# Lipids in fresh human tibial cortical bone, negative-mode LC-MS

Cortical bone from the anterior midshaft tibia of female body donors was sampled a few days after death, with the bodies kept at 4 °C and before outdoor placement. Lipids were extracted from the bone powder with chloroform–methanol. They were analysed by reversed-phase LC-MS in negative ion mode.

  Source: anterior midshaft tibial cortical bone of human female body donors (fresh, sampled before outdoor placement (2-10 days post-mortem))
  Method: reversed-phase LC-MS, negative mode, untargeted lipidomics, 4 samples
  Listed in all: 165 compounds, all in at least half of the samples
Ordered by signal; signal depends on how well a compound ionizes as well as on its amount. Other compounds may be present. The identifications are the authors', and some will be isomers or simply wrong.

| rank | molecule |
| --- | --- |
| 1 | Cer 18:1;O2/16:0 |
| 2 | Cer 18:1;O2/24:0 |
| 3 | Cer 18:1;O2/24:1 |
| 4 | Cer 18:1;O2/22:0 |
| 5 | LPC 16:0 |
| 6 | LPC 18:0 |
| 7 | Cer 18:1;O2/18:0 |
| 8 | Cer 18:1;O2/24:2 |
| 9 | PC 16:0_18:1 |
| 10 | Cer 18:1;O2/23:0 |
| 11 | LPC 18:1 |
| 12 | Cer 18:2;O2/16:0 |
| 13 | Cer 16:1;O2/16:0 |
| 14 | Cer 18:1;O2/20:0 |
| 15 | PC 16:0_16:0 |
| 16 | Cer 18:0;O2/16:0 |
| 17 | LPE 18:0 |
| 18 | Cer 17:1;O2/16:0 |
| 19 | PC 16:0_18:2 |
| 20 | Cer 18:1;O2/17:0 |
| 21 | Cer 18:1;O2/18:1 |
| 22 | Cer 18:2;O2/22:0 |
| 23 | PC 18:0_18:1 |
| 24 | Cer 17:1;O2/24:1 |
| 25 | Cer 17:1;O2/22:0 |
| 26 | PC 18:0_18:2 |
| 27 | Cer 18:2;O2/23:0 |
| 28 | Hex2Cer 18:1;O2/24:0 |
| 29 | Hex2Cer 18:1;O2/24:1 |
| 30 | Cer 18:2;O2/20:0 |
| 31 | LPE O-16:1 |
| 32 | HexCer 18:1;O2/24:0 |
| 33 | LPE O-18:1 |
| 34 | HexCer 18:1;O2/22:0 |
| 35 | Hex2Cer 16:0;O2/18:1 |
| 36 | Cer 18:1;O2/26:1 |
| 37 | HexCer 18:1;O2/24:1 |
| 38 | PC 18:1_18:1 |
| 39 | Cer 18:1;O2/25:0 |
| 40 | Cer 18:0;O2/24:1 |
| 41 | LPC 18:2 |
| 42 | PC 16:0_16:1 |
| 43 | PC 18:0_16:0 |
| 44 | Cer 18:0;O3/24:1 |
| 45 | LPE 18:1 |
| 46 | PC O-18:1_16:0 |
| 47 | Cer 19:1;O2/24:1 |
| 48 | Cer 20:0;O2/21:0 |
| 49 | Cer 19:1;O2/24:0 |
| 50 | Cer 18:0;O2/24:0 |
| 51 | HexCer 18:1;O2/16:0 |
| 52 | Cer 16:1;O2/24:2 |
| 53 | LPE 16:0 |
| 54 | Cer 18:2;O2/24:2 |
| 55 | Cer 18:1;O2/26:0 |
| 56 | PC 18:1_18:2 |
| 57 | Cer 15:0;O2/22:1 |
| 58 | LPE O-18:2 |
| 59 | LPC 17:0 |
| 60 | HexCer 18:1;O2/23:0 |
| 61 | Cer 17:0;O2/18:1 |
| 62 | LPC 16:1 |
| 63 | Cer 18:0;O3/24:0 |
| 64 | Cer 18:1;O2/26:2 |
| 65 | LPS 18:0 |
| 66 | Cer 18:1;O3/24:1 |
| 67 | LPI 18:0 |
| 68 | PC 18:0_20:4 |
| 69 | PC 16:0_20:4 |
| 70 | Cer 18:1;O3/16:0 |
| 71 | PI 18:0_20:4 |
| 72 | Cer 16:1;O2/16:1 |
| 73 | Cer 18:1;O3/22:0 |
| 74 | Cer 18:1;O2/18:2 |
| 75 | Cer 18:0;O3/24:2 |
| 76 | PC O-16:1_16:0 |
| 77 | Cer 18:0;O3/22:0 |
| 78 | Cer 15:0;O2/20:2 |
| 79 | Cer 18:2;O2/21:0 |
| 80 | Cer 18:1;O3/26:0;O |
| 81 | PC 16:0_14:0 |
| 82 | Cer 18:1;O3/26:0 |
| 83 | Cer 16:1;O2/18:1 |
| 84 | Cer 17:0;O3/25:0;O |
| 85 | LPC 20:4 |
| 86 | PS 18:0_18:1 |
| 87 | Cer 19:1;O2/18:0 |
| 88 | Cer 20:0;O3/26:0 |
| 89 | Cer 17:1;O2/14:0 |
| 90 | Cer 18:0;O3/26:0 |
| 91 | PC O-16:1_20:4 |
| 92 | Cer 16:2;O2/22:0;O |
| 93 | Cer 18:0;O3/26:0;O |
| 94 | LPC 15:0 |
| 95 | LPC 14:0 |
| 96 | Cer 18:0;O3/23:0 |
| 97 | PE O-18:1_20:4 |
| 98 | Cer 18:0;O3/25:0 |
| 99 | PG 18:1_18:1 |
| 100 | PE O-16:1_20:4 |
| 101 | LPE 18:2 |
| 102 | PE 18:0_18:1 |
| 103 | PE 16:1_16:1 |
| 104 | Cer 20:0;O3/25:0 |
| 105 | Cer 17:0;O3/24:0;O |
| 106 | Cer 18:0;O3/25:0;O |
| 107 | PE 16:0_18:1 |
| 108 | PE 18:0_20:4 |
| 109 | LPC 19:0 |
| 110 | Cer 18:1;O3/15:0 |
| 111 | Cer 18:1;O3/14:0 |
| 112 | Cer 18:0;O3/18:1 |
| 113 | PI 16:0_18:1 |
| 114 | Cer 18:0;O3/20:0 |
| 115 | PE 19:1_19:1 |
| 116 | Cer 16:1;O3/26:2 |
| 117 | PC 19:1_18:1 |
| 118 | Cer 16:1;O3/24:1 |
| 119 | Cer 17:0;O3/17:0;O |
| 120 | PG 16:0_18:1 |
| 121 | Cer 17:1;O3/23:0;O |
| 122 | PC 18:2_18:2 |
| 123 | PI 17:0_17:0 |
| 124 | PE 18:1_18:1 |
| 125 | PE 19:1_18:1 |
| 126 | PG 18:0_18:1 |
| 127 | Cer 17:1;O3/24:1 |
| 128 | Cer 20:0;O2/25:0 |
| 129 | PC 16:1_18:2 |
| 130 | PG 15:0_17:0 |
| 131 | PE 16:1_14:0 |
| 132 | PE 19:1_16:0 |
| 133 | Cer 18:0;O3/20:0;O |
| 134 | PI 16:0_19:0 |
| 135 | Cer 14:2;O2/22:0 |
| 136 | PE 17:1_15:0 |
| 137 | PE 19:1_20:1 |
| 138 | PE 16:1_19:0 |
| 139 | Cer 17:1;O3/25:0;O |
| 140 | PE 16:1_18:1 |
| 141 | PI 16:0_16:0 |
| 142 | PG 16:0_16:0 |
| 143 | PE 16:0_16:0 |
| 144 | PG 16:0_16:1 |
| 145 | Cer 16:2;O2/22:0 |
| 146 | Cer 18:0;O3/18:0;O |
| 147 | PC 16:1_14:0 |
| 148 | PE 16:0_16:1 |
| 149 | PI 16:0_17:0 |
| 150 | Cer 17:0;O3/19:1 |
| 151 | Cer 18:0;O3/16:0 |
| 152 | Cer 18:2;O2/18:2 |
| 153 | PG 19:1_18:1 |
| 154 | Cer 17:1;O3/18:1 |
| 155 | Cer 16:1;O3/23:0 |
| 156 | PE 15:0_16:0 |
| 157 | PE 18:2_18:2 |
| 158 | PG 15:0_16:0 |
| 159 | PE 15:0_18:1 |
| 160 | PG 17:1_16:0 |
| 161 | Cer 17:1;O3/15:0 |
| 162 | Cer 20:1;O3/17:0 |
| 163 | Cer 20:0;O3/16:0 |
| 164 | Cer 18:1;O2/17:0;O |
| 165 | PE 16:0_19:0 |

Ceramides are the most prominent class in negative mode, led by Cer 18:1;O2/16:0 and the very-long-chain 24:0 and 24:1 species. Lysophosphatidylcholines such as LPC 16:0 and LPC 18:0 also rank high. Some lysophospholipid may have formed by post-mortem hydrolysis during the days of cold storage.